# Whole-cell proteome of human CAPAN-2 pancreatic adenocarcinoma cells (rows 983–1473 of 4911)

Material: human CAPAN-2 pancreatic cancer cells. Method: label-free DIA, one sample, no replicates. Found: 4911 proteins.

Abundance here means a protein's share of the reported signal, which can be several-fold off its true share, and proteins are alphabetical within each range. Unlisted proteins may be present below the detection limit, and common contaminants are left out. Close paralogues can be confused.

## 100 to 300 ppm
• ABCE1 (ATP-binding cassette sub-family E member 1)
• ABHD10 (Palmitoyl-protein thioesterase ABHD10, mitochondrial)
• ADSS2 (Adenylosuccinate synthetase isozyme 2)
• AIFM1 (Apoptosis-inducing factor 1, mitochondrial)
• AKR1C1 (Aldo-keto reductase family 1 member C1)
• ALDH18A1 (Delta-1-pyrroline-5-carboxylate synthase)
• ANXA9 (Annexin A9)
• AP3D1 (AP-3 complex subunit delta-1)
• APEH (Acylamino-acid-releasing enzyme)
• API5 (Apoptosis inhibitor 5)
• APLP2 (Amyloid beta precursor like protein 2)
• ARFIP1 (Arfaptin-1)
• ARHGAP1 (Rho GTPase-activating protein 1)
• ARL1 (ADP-ribosylation factor-like protein 1)
• ARPC1A (Actin-related protein 2/3 complex subunit 1A)
• ATAD1 (Outer mitochondrial transmembrane helix translocase)
• ATP5F1D (ATP synthase F(1) complex subunit delta, mitochondrial)
• ATP5MG (ATP synthase F(0) complex subunit g, mitochondrial)
• BAIAP2L1 (BAR/IMD domain-containing adapter protein 2-like 1)
• BCLAF1 (Bcl-2-associated transcription factor 1)
• BZW2 (eIF5-mimic protein 1)
• CASK (Peripheral plasma membrane protein CASK)
• CAT (Catalase)
• CCAR2 (Cell cycle and apoptosis regulator protein 2)
• CCDC6 (Coiled-coil domain-containing protein 6)
• CD151 (CD151 antigen)
• CISD2 (CDGSH iron-sulfur domain-containing protein 2)
• CKAP5 (Cytoskeleton-associated protein 5)
• CLTA (Clathrin light chain A)
• COLGALT1 (Procollagen galactosyltransferase 1)
• CRIP1 (Cysteine-rich protein 1)
• CSTF3 (Cleavage stimulation factor subunit 3)
• CTPS1 (CTP synthase 1)
• CTSA (Lysosomal protective protein)
• CYB5R1 (NADH-cytochrome b5 reductase 1)
• CYRIB (CYFIP-related Rac1 interactor B)
• DARS2 (Aspartate--tRNA ligase, mitochondrial)
• DCPS (m7GpppX diphosphatase)
• DCTN1 (Dynactin subunit 1)
• DDT (D-dopachrome decarboxylase)
• DDX42 (ATP-dependent RNA helicase DDX42)
• DHCR7 (7-dehydrocholesterol reductase)
• DNAJB1 (DnaJ homolog subfamily B member 1)
• DYNC1LI2 (Cytoplasmic dynein 1 light intermediate chain 2)
• EIF3M (Eukaryotic translation initiation factor 3 subunit M)
• EIF4B (Eukaryotic translation initiation factor 4B)
• EIF5 (Eukaryotic translation initiation factor 5)
• EML2 (Echinoderm microtubule-associated protein-like 2)
• ERGIC1 (Endoplasmic reticulum-Golgi intermediate compartment protein 1)
• ESYT1 (Extended synaptotagmin-1)
• EXOC4 (Exocyst complex component 4)
• FAF2 (FAS-associated factor 2)
• FARSA (Phenylalanine--tRNA ligase alpha subunit)
• FLOT2 (Flotillin-2)
• FUBP3 (Far upstream element-binding protein 3)
• FUS (RNA-binding protein FUS)
• G3BP2 (Ras GTPase-activating protein-binding protein 2)
• GALNT7 (N-acetylgalactosaminyltransferase 7)
• GAPVD1 (GTPase-activating protein and VPS9 domain-containing protein 1)
• GATD3B (Putative glutamine amidotransferase-like class 1 domain-containing protein 3B, mitochondrial)
• GBA1 (Lysosomal acid glucosylceramidase)
• GMDS (GDP-mannose 4,6 dehydratase)
• GNG12 (Guanine nucleotide-binding protein G(I)/G(S)/G(O) subunit gamma-12)
• GOLM1 (Golgi membrane protein 1)
• GORASP2 (Golgi reassembly-stacking protein 2)
• GRB2 (Growth factor receptor-bound protein 2)
• H1-10 (Histone H1.10)
• HDAC2 (Histone deacetylase 2)
• HIBCH (3-hydroxyisobutyryl-CoA hydrolase, mitochondrial)
• HMGN1 (Non-histone chromosomal protein HMG-14)
• HPRT1 (Hypoxanthine-guanine phosphoribosyltransferase)
• HSDL2 (Hydroxysteroid dehydrogenase-like protein 2)
• IFI16 (Gamma-interferon-inducible protein 16)
• ISG15 (Ubiquitin-like protein ISG15)
• LGALS1 (Galectin-1)
• LRRC47 (Leucine-rich repeat-containing protein 47)
• LYPLA1 (Acyl-protein thioesterase 1)
• MBOAT7 (Membrane-bound acylglycerophosphatidylinositol O-acyltransferase MBOAT7)
• MPRIP (Myosin phosphatase Rho-interacting protein)
• MRPL17 (Large ribosomal subunit protein bL17m)
• MYDGF (Myeloid-derived growth factor)
• MYO1D (Unconventional myosin-Id)
• NAA10 (N-alpha-acetyltransferase 10)
• NAP1L4 (Nucleosome assembly protein 1-like 4)
• NAT10 (RNA cytidine acetyltransferase)
• NMT1 (Glycylpeptide N-tetradecanoyltransferase 1)
• NOLC1 (Nucleolar and coiled-body phosphoprotein 1)
• NUCKS1 (Nuclear ubiquitous casein and cyclin-dependent kinase substrate 1)
• NUDT21 (Cleavage and polyadenylation specificity factor subunit 5)
• NUP98 (Nuclear pore complex protein Nup98-Nup96)
• OCIAD1 (OCIA domain-containing protein 1)
• OLA1 (Obg-like ATPase 1)
• OSBP (Oxysterol-binding protein 1)
• PACSIN2 (Protein kinase C and casein kinase substrate in neurons protein 2)
• PAFAH1B2 (Platelet-activating factor acetylhydrolase IB subunit alpha2)
• PARP4 (Protein mono-ADP-ribosyltransferase PARP4)
• PNN (Pinin)
• POFUT1 (GDP-fucose protein O-fucosyltransferase 1)
• PPM1G (Protein phosphatase 1G)
• PRMT1 (Protein arginine N-methyltransferase 1)
• PRPF6 (Pre-mRNA-processing factor 6)
• PSMB2 (Proteasome subunit beta type-2)
• PSMB4 (Proteasome subunit beta type-4)
• PSMB7 (Proteasome subunit beta type-7)
• PSMD8 (26S proteasome non-ATPase regulatory subunit 8)
• PSME3 (Proteasome activator complex subunit 3)
• PYCR1 (Pyrroline-5-carboxylate reductase 1, mitochondrial)
• RAB1B (Ras-related protein Rab-1B)
• RAB8A (Ras-related protein Rab-8A)
• RBM12 (RNA-binding protein 12)
• RBM25 (RNA-binding protein 25)
• RBM3 (RNA-binding protein 3)
• RBM39 (RNA-binding protein 39)
• RBM4 (RNA-binding protein 4)
• RDH11 (Retinol dehydrogenase 11)
• RECQL (ATP-dependent DNA helicase Q1)
• REXO2 (Oligoribonuclease, mitochondrial)
• RO60 (RNA-binding protein RO60)
• RPA1 (Replication protein A 70 kDa DNA-binding subunit)
• RPL35 (Large ribosomal subunit protein uL29)
• RPL36 (Large ribosomal subunit protein eL36)
• RPS29 (Small ribosomal subunit protein uS14)
• RTCB (RNA-splicing ligase RtcB homolog)
• RUFY1 (RUN and FYVE domain-containing protein 1)
• SARG (Specifically androgen-regulated gene protein)
• SCFD1 (Sec1 family domain-containing protein 1)
• SEC24C (Protein transport protein Sec24C)
• SEC61A1 (Protein transport protein Sec61 subunit alpha isoform 1)
• SF1 (Splicing factor 1)
• SKP1 (S-phase kinase-associated protein 1)
• SMU1 (WD40 repeat-containing protein SMU1)
• SNRPB2 (U2 small nuclear ribonucleoprotein B'')
• SORL1 (Sortilin-related receptor)
• SRPRB (Signal recognition particle receptor subunit beta)
• SRRM2 (Serine/arginine repetitive matrix protein 2)
• STK26 (Serine/threonine-protein kinase 26)
• STT3B (Dolichyl-diphosphooligosaccharide--protein glycosyltransferase subunit STT3B)
• SUMO1 (Small ubiquitin-related modifier 1)
• SYPL1 (Synaptophysin-like protein 1)
• TARDBP (TAR DNA-binding protein 43)
• TBL2 (Transducin beta-like protein 2)
• THYN1 (Thymocyte nuclear protein 1)
• TIAL1 (Nucleolysin TIAR)
• TIPRL (TIP41-like protein)
• TJP1 (Tight junction protein 1)
• TMED9 (Transmembrane emp24 domain-containing protein 9)
• TMEM63A (Mechanosensitive cation channel TMEM63A)
• TSTD1 (Thiosulfate:glutathione sulfurtransferase)
• U2AF1 (Splicing factor U2AF 35 kDa subunit)
• UBA2 (SUMO-activating enzyme subunit 2)
• UBE2V2 (Ubiquitin-conjugating enzyme E2 variant 2)
• UGT1A6 (UDP-glucuronosyltransferase 1A6)
• USP5 (Ubiquitin carboxyl-terminal hydrolase 5)
• USP7 (Ubiquitin carboxyl-terminal hydrolase 7)
• VAPB (Vesicle-associated membrane protein-associated protein B/C)

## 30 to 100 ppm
• ABCF2 (ATP-binding cassette sub-family F member 2)
• ACAT1 (Acetyl-CoA acetyltransferase, mitochondrial)
• ACOT13 (Acyl-coenzyme A thioesterase 13)
• ACP1 (Low molecular weight phosphotyrosine protein phosphatase)
• ACSL5 (Long-chain-fatty-acid--CoA ligase 5)
• ACTR1A (Alpha-centractin)
• ACY1 (Aminoacylase-1)
• ADAM10 (Disintegrin and metalloproteinase domain-containing protein 10)
• ADD1 (Alpha-adducin)
• ADD3 (Gamma-adducin)
• AFG3L2 (Mitochondrial inner membrane m-AAA protease component AFG3L2)
• AGPS (Alkyldihydroxyacetonephosphate synthase, peroxisomal)
• AKR7A2 (Aflatoxin B1 aldehyde reductase member 2)
• ALDH1A1 (Aldehyde dehydrogenase 1A1)
• ALDH3A2 (Aldehyde dehydrogenase family 3 member A2)
• ALDH9A1 (4-trimethylaminobutyraldehyde dehydrogenase)
• ALOX5 (Polyunsaturated fatty acid 5-lipoxygenase)
• AP1B1 (AP-1 complex subunit beta-1)
• AP1M1 (AP-1 complex subunit mu-1)
• AP3B1 (AP-3 complex subunit beta-1)
• ARHGDIB (Rho GDP-dissociation inhibitor 2)
• ARL6IP1 (ADP-ribosylation factor-like protein 6-interacting protein 1)
• ASAH1 (Acid ceramidase)
• ASL (Argininosuccinate lyase)
• ASS1 (Argininosuccinate synthase)
• ATP13A1 (Endoplasmic reticulum transmembrane helix translocase)
• ATP1B1 (Sodium/potassium-transporting ATPase subunit beta-1)
• ATP6V1A (V-type proton ATPase catalytic subunit A)
• ATXN2L (Ataxin-2-like protein)
• BAG6 (Large proline-rich protein BAG6)
• BAZ1B (Tyrosine-protein kinase BAZ1B)
• BCAT2 (Branched-chain-amino-acid aminotransferase, mitochondrial)
• BTF3L4 (Transcription factor BTF3 homolog 4)
• BZW1 (eIF5-mimic protein 2)
• CAPRIN1 (Caprin-1)
• CAV1 (Caveolin-1)
• CBX5 (Chromobox protein homolog 5)
• CCAR1 (Cell division cycle and apoptosis regulator protein 1)
• CCDC47 (PAT complex subunit CCDC47)
• CD63 (CD63 antigen)
• CD9 (CD9 antigen)
• CDC37 (Hsp90 co-chaperone Cdc37)
• CDC42BPB (Serine/threonine-protein kinase MRCK beta)
• CDC5L (Cell division cycle 5-like protein)
• CDV3 (Protein CDV3 homolog)
• CGN (Cingulin)
• CHMP1A (Charged multivesicular body protein 1a)
• CHMP2B (Charged multivesicular body protein 2b)
• CHP1 (Calcineurin B homologous protein 1)
• CKAP4 (Cytoskeleton-associated protein 4)
• CLIP2 (CAP-Gly domain-containing linker protein 2)
• CNOT1 (CCR4-NOT transcription complex subunit 1)
• COPE (Coatomer subunit epsilon)
• COPS2 (COP9 signalosome complex subunit 2)
• COPS4 (COP9 signalosome complex subunit 4)
• COPS5 (COP9 signalosome complex subunit 5)
• COX6C (Cytochrome c oxidase subunit 6C)
• CPNE1 (Copine-1)
• CPSF6 (Cleavage and polyadenylation specificity factor subunit 6)
• CRYBG1 (Beta/gamma crystallin domain-containing protein 1)
• CSDE1 (Cold shock domain-containing protein E1)
• CSNK2B (Casein kinase II subunit beta)
• CTBP2 (C-terminal-binding protein 2)
• CTNNBL1 (Beta-catenin-like protein 1)
• CTSL (Procathepsin L)
• CYC1 (Cytochrome c1, heme protein, mitochondrial)
• CYP2S1 (Cytochrome P450 2S1)
• DBN1 (Drebrin)
• DBNL (Drebrin-like protein)
• DCTN2 (Dynactin subunit 2)
• DCXR (L-xylulose reductase)
• DDX18 (ATP-dependent RNA helicase DDX18)
• DDX19A (ATP-dependent RNA helicase DDX19A)
• DDX23 (Probable ATP-dependent RNA helicase DDX23)
• DDX27 (Probable ATP-dependent RNA helicase DDX27)
• DECR1 (2,4-dienoyl-CoA reductase [(3E)-enoyl-CoA-producing], mitochondrial)
• DIS3 (Exosome complex exonuclease RRP44)
• DLG1 (Disks large homolog 1)
• DNAJA1 (DnaJ homolog subfamily A member 1)
• DNAJA2 (DnaJ homolog subfamily A member 2)
• DNAJC7 (DnaJ homolog subfamily C member 7)
• DNAJC8 (DnaJ homolog subfamily C member 8)
• DNPEP (Aspartyl aminopeptidase)
• DPYSL3 (Dihydropyrimidinase-related protein 3)
• DUT (Deoxyuridine 5'-triphosphate nucleotidohydrolase, mitochondrial)
• DYNC1LI1 (Cytoplasmic dynein 1 light intermediate chain 1)
• EBP (3-beta-hydroxysteroid-Delta(8),Delta(7)-isomerase)
• ECE1 (Endothelin-converting enzyme 1)
• EDC4 (Enhancer of mRNA-decapping protein 4)
• EEF1E1 (Eukaryotic translation elongation factor 1 epsilon-1)
• EIF1AY (Eukaryotic translation initiation factor 1A, Y-chromosomal)
• EIF1B (Eukaryotic translation initiation factor 1b)
• EIF2A (Eukaryotic translation initiation factor 2A)
• EIF2AK2 (Interferon-induced, double-stranded RNA-activated protein kinase)
• EIF3D (Eukaryotic translation initiation factor 3 subunit D)
• EIF3G (Eukaryotic translation initiation factor 3 subunit G)
• EIF3H (Eukaryotic translation initiation factor 3 subunit H)
• EIF4E (Eukaryotic translation initiation factor 4E)
• EIF6 (Eukaryotic translation initiation factor 6)
• ELOB (Elongin-B)
• ENDOD1 (Endonuclease domain-containing 1 protein)
• EPB41L2 (Band 4.1-like protein 2)
• EPCAM (Epithelial cell adhesion molecule)
• ERBIN (Erbin)
• ERLIN2 (Erlin-2)
• ERMP1 (Endoplasmic reticulum metallopeptidase 1)
• EVPL (Envoplakin)
• EXOSC10 (Exosome complex component 10)
• FBP1 (Fructose-1,6-bisphosphatase 1)
• FDFT1 (Squalene synthase)
• FHL2 (Four and a half LIM domains protein 2)
• FUCA1 (Tissue alpha-L-fucosidase)
• FXR1 (RNA-binding protein FXR1)
• GALC (Galactocerebrosidase)
• GCLC (Glutamate--cysteine ligase catalytic subunit)
• GFM1 (Elongation factor G, mitochondrial)
• GGH (Gamma-glutamyl hydrolase)
• GMFB (Glia maturation factor beta)
• GNAS (Guanine nucleotide-binding protein G(s) subunit alpha isoforms XLas)
• GNE (Bifunctional UDP-N-acetylglucosamine 2-epimerase/N-acetylmannosamine kinase)
• GOLGB1 (Golgin subfamily B member 1)
• GPS1 (COP9 signalosome complex subunit 1)
• GPX4 (Phospholipid hydroperoxide glutathione peroxidase GPX4)
• GRHPR (Glyoxylate reductase/hydroxypyruvate reductase)
• GUSB (Beta-glucuronidase)
• H1-3 (Histone H1.3)
• HCFC1 (Host cell factor 1)
• HDAC1 (Histone deacetylase 1)
• HEATR1 (HEAT repeat-containing protein 1)
• HK1 (Hexokinase-1)
• HLA-B (HLA class I histocompatibility antigen, B alpha chain)
• HMOX2 (Heme oxygenase 2)
• HNRNPH2 (Heterogeneous nuclear ribonucleoprotein H2)
• HPCAL1 (Hippocalcin-like protein 1)
• HSPA2 (Heat shock-related 70 kDa protein 2)
• HTATIP2 (Protein HTATIP2)
• IDH3B (Isocitrate dehydrogenase [NAD] subunit beta, mitochondrial)
• IDH3G (Isocitrate dehydrogenase [NAD] subunit gamma, mitochondrial)
• IDI1 (Isopentenyl-diphosphate Delta-isomerase 1)
• IFI35 (Interferon-induced 35 kDa protein)
• IGF2BP2 (Insulin-like growth factor 2 mRNA-binding protein 2)
• IL18 (Interleukin-18)
• IMPA1 (Inositol monophosphatase 1)
• IPO9 (Importin-9)
• ITGB5 (Integrin beta-5)
• IVD (Isovaleryl-CoA dehydrogenase, mitochondrial)
• IVL (Involucrin)
• JPT1 (Jupiter microtubule associated homolog 1)
• JPT2 (Jupiter microtubule associated homolog 2)
• KLC1 (Kinesin light chain 1)
• KLK6 (Kallikrein-6)
• KPNA6 (Importin subunit alpha-7)
• LAMP2 (Lysosome-associated membrane glycoprotein 2)
• LARP1 (La-related protein 1)
• LIMS1 (LIM and senescent cell antigen-like-containing domain protein 1)
• LLGL2 (LLGL scribble cell polarity complex component 2)
• LPP (Lipoma-preferred partner)
• LRPAP1 (Alpha-2-macroglobulin receptor-associated protein)
• LYAR (Cell growth-regulating nucleolar protein)
• LYPLA2 (Acyl-protein thioesterase 2)
• LZIC (Protein LZIC)
• MARCKSL1 (MARCKS-related protein)
• MAVS (Mitochondrial antiviral-signaling protein)
• MCCC2 (Methylcrotonoyl-CoA carboxylase beta chain, mitochondrial)
• MCFD2 (Multiple coagulation factor deficiency protein 2)
• MCTS1 (Malignant T-cell-amplified sequence 1)
• MCU (Calcium uniporter protein, mitochondrial)
• METAP1 (Methionine aminopeptidase 1)
• MISP (Mitotic interactor and substrate of PLK1)
• MLEC (Malectin)
• MOGS (Mannosyl-oligosaccharide glucosidase)
• MRE11 (Double-strand break repair protein MRE11)
• MRTO4 (mRNA turnover protein 4 homolog)
• MSH2 (DNA mismatch repair protein Msh2)
• MSLN (Mesothelin)
• MT-ATP6 (ATP synthase F(0) complex subunit a)
• MTREX (Exosome RNA helicase MTR4)
• MYBBP1A (Myb-binding protein 1A)
• MYG1 (MYG1 exonuclease)
• MYH10 (Myosin-10)
• NAPA (Alpha-soluble NSF attachment protein)
• NCLN (BOS complex subunit NCLN)
• NDUFA4 (Cytochrome c oxidase subunit NDUFA4)
• NDUFAB1 (Acyl carrier protein, mitochondrial)
• NDUFS1 (NADH-ubiquinone oxidoreductase 75 kDa subunit, mitochondrial)
• NDUFS2 (NADH dehydrogenase [ubiquinone] iron-sulfur protein 2, mitochondrial)
• NDUFV1 (NADH dehydrogenase [ubiquinone] flavoprotein 1, mitochondrial)
• NHLRC2 (NHL repeat-containing protein 2)
• NIPSNAP2 (Protein NipSnap homolog 2)
• NIPSNAP3A (Protein NipSnap homolog 3A)
• NIT1 (Deaminated glutathione amidase)
• NMI (N-myc-interactor)
• NOP2 (28S rRNA (cytosine(4447)-C(5))-methyltransferase)
• NSDHL (Sterol-4-alpha-carboxylate 3-dehydrogenase, decarboxylating)
• NT5C2 (Cytosolic purine 5'-nucleotidase)
• NUP107 (Nuclear pore complex protein Nup107)
• NUP54 (Nucleoporin p54)
• NUP85 (Nuclear pore complex protein Nup85)
• OXCT1 (Succinyl-CoA:3-ketoacid coenzyme A transferase 1, mitochondrial)
• PDAP1 (28 kDa heat- and acid-stable phosphoprotein)
• PDCD11 (Protein RRP5 homolog)
• PDCD5 (Programmed cell death protein 5)
• PDLIM7 (PDZ and LIM domain protein 7)
• PDS5A (Sister chromatid cohesion protein PDS5 homolog A)
• PDS5B (Sister chromatid cohesion protein PDS5 homolog B)
• PDXDC1 (Pyridoxal-dependent decarboxylase domain-containing protein 1)
• PEPD (Xaa-Pro dipeptidase)
• PFDN1 (Prefoldin subunit 1)
• PFDN2 (Prefoldin subunit 2)
• PFDN6 (Prefoldin subunit 6)
• PFKL (ATP-dependent 6-phosphofructokinase, liver type)
• PHPT1 (14 kDa phosphohistidine phosphatase)
• PITRM1 (Presequence protease, mitochondrial)
• PLAT (Tissue-type plasminogen activator)
• PLOD3 (Multifunctional procollagen lysine hydroxylase and glycosyltransferase LH3)
• PLXNB2 (Plexin-B2)
• PMPCB (Mitochondrial-processing peptidase subunit beta)
• PMVK (Phosphomevalonate kinase)
• PODXL (Podocalyxin)
• POLR2B (DNA-directed RNA polymerase II subunit RPB2)
• PPP1R12A (Protein phosphatase 1 regulatory subunit 12A)
• PPP1R7 (Protein phosphatase 1 regulatory subunit 7)
• PPP5C (Serine/threonine-protein phosphatase 5)
• PRKAA1 (5'-AMP-activated protein kinase catalytic subunit alpha-1)
• PRKAR2A (cAMP-dependent protein kinase type II-alpha regulatory subunit)
• PRMT5 (Protein arginine N-methyltransferase 5)
• PSMB9 (Proteasome subunit beta type-9)
• PSMD14 (26S proteasome non-ATPase regulatory subunit 14)
• PSMD4 (26S proteasome non-ATPase regulatory subunit 4)
• PSMD5 (26S proteasome non-ATPase regulatory subunit 5)
• PTBP3 (Polypyrimidine tract-binding protein 3)
• PTGES2 (Prostaglandin E synthase 2)
• PTGR1 (Prostaglandin reductase 1)
• PTPA (Serine/threonine-protein phosphatase 2A activator)
• PURB (Transcriptional regulator protein Pur-beta)
• PYCR2 (Pyrroline-5-carboxylate reductase 2)
• RAB25 (Ras-related protein Rab-25)
• RAC1 (Ras-related C3 botulinum toxin substrate 1)
• RAD21 (Double-strand-break repair protein rad21 homolog)
• RAP1B (Ras-related protein Rap-1b)
• RASA1 (Ras GTPase-activating protein 1)
• RHOT2 (Mitochondrial Rho GTPase 2)
• RNPS1 (RNA-binding protein with serine-rich domain 1)
• ROCK2 (Rho-associated protein kinase 2)
• RPA2 (Replication protein A 32 kDa subunit)
• RPL38 (Large ribosomal subunit protein eL38)
• RPRD1B (Regulation of nuclear pre-mRNA domain-containing protein 1B)
• RPS26 (Small ribosomal subunit protein eS26)
• RRAS2 (Ras-related protein R-Ras2)
• RRP12 (RRP12-like protein)
• S100A13 (Protein S100-A13)
• S100A16 (Protein S100-A16)
• SACM1L (Phosphatidylinositol-3-phosphatase SAC1)
• SAP18 (Histone deacetylase complex subunit SAP18)
• SART1 (U4/U6.U5 tri-snRNP-associated protein 1)
• SART3 (Spliceosome associated factor 3, U4/U6 recycling protein)
• SCEL (Sciellin)
• SCRIB (Protein scribble homolog)
• SDF4 (45 kDa calcium-binding protein)
• SDHB (Succinate dehydrogenase [ubiquinone] iron-sulfur subunit, mitochondrial)
• SEC23A (Protein transport protein Sec23A)
• SEC61B (Protein transport protein Sec61 subunit beta)
• SEC63 (Translocation protein SEC63 homolog)
• SF3A2 (Splicing factor 3A subunit 2)
• SF3B5 (Splicing factor 3B subunit 5)
• SH3KBP1 (SH3 domain-containing kinase-binding protein 1)
• SLC16A3 (Monocarboxylate transporter 4)
• SLC25A1 (Tricarboxylate transport protein, mitochondrial)
• SLC25A22 (Mitochondrial glutamate carrier 1)
• SLC7A5 (Large neutral amino acids transporter small subunit 1)
• SMC2 (Structural maintenance of chromosomes protein 2)
• SMC4 (Structural maintenance of chromosomes protein 4)
• SNRNP40 (U5 small nuclear ribonucleoprotein 40 kDa protein)
• SNRPA1 (U2 small nuclear ribonucleoprotein A')
• SNRPC (U1 small nuclear ribonucleoprotein C)
• SNU13 (NHP2-like protein 1)
• SNX1 (Sorting nexin-1)
• SNX12 (Sorting nexin-12)
• SNX5 (Sorting nexin-5)
• SNX6 (Sorting nexin-6)
• SON (Protein SON)
• SPAG9 (C-Jun-amino-terminal kinase-interacting protein 4)
• SPATS2L (SPATS2-like protein)
• SPTBN2 (Spectrin beta chain, non-erythrocytic 2)
• SQOR (Sulfide:quinone oxidoreductase, mitochondrial)
• SRP54 (Signal recognition particle subunit SRP54)
• SRPRA (Signal recognition particle receptor subunit alpha)
• SRSF10 (Serine/arginine-rich splicing factor 10)
• SRSF5 (Serine/arginine-rich splicing factor 5)
• STAG2 (Cohesin subunit SA-2)
• STAT3 (Signal transducer and activator of transcription 3)
• STAU1 (Double-stranded RNA-binding protein Staufen homolog 1)
• STING1 (Stimulator of interferon genes protein)
• SULT1A4 (Sulfotransferase 1A4)
• SUMF2 (Inactive C-alpha-formylglycine-generating enzyme 2)
• SUN1 (SUN domain-containing protein 1)
• SUPT5H (Transcription elongation factor SPT5)
• SYNE2 (Nesprin-2)
• TCEA1 (Transcription elongation factor A protein 1)
• THEM6 (Protein THEM6)
• TIMM44 (Mitochondrial import inner membrane translocase subunit TIM44)
• TMBIM6 (Bax inhibitor 1)
• TMCO1 (Calcium load-activated calcium channel)
• TMED4 (Transmembrane emp24 domain-containing protein 4)
• TMOD3 (Tropomodulin-3)
• TNKS1BP1 (182 kDa tankyrase-1-binding protein)
• TOP2B (DNA topoisomerase 2-beta)
• TPD52 (Tumor protein D52)
• TPP1 (Tripeptidyl-peptidase 1)
• TRAM1 (Translocating chain-associated membrane protein 1)
• TRMT10C (tRNA methyltransferase 10 homolog C)
• TSFM (Elongation factor Ts, mitochondrial)
• TSN (Translin)
• TXLNA (Alpha-taxilin)
• TXNDC17 (Thioredoxin domain-containing protein 17)
• U2SURP (U2 snRNP-associated SURP motif-containing protein)
• UACA (Uveal autoantigen with coiled-coil domains and ankyrin repeats)
• UBAC2 (Ubiquitin-associated domain-containing protein 2)
• UBAP2L (Ubiquitin-associated protein 2-like)
• UBE2K (Ubiquitin-conjugating enzyme E2 K)
• UBE2M (NEDD8-conjugating enzyme Ubc12)
• UBE2N (Ubiquitin-conjugating enzyme E2 N)
• UCHL3 (Ubiquitin carboxyl-terminal hydrolase isozyme L3)
• UMPS (Uridine 5'-monophosphate synthase)
• UQCRB (Cytochrome b-c1 complex subunit 7)
• USP14 (Ubiquitin carboxyl-terminal hydrolase 14)
• USP9X (Ubiquitin carboxyl-terminal hydrolase 9X)
• VAMP8 (Vesicle-associated membrane protein 8)
• VBP1 (Prefoldin subunit 3)
• VWA5A (von Willebrand factor A domain-containing protein 5A)
• WDR36 (WD repeat-containing protein 36)
• XPNPEP1 (Xaa-Pro aminopeptidase 1)
• XRN2 (5'-3' exoribonuclease 2)
• YAP1 (Transcriptional coactivator YAP1)
• YKT6 (Synaptobrevin homolog YKT6)
• ZC3HAV1 (Zinc finger CCCH-type antiviral protein 1)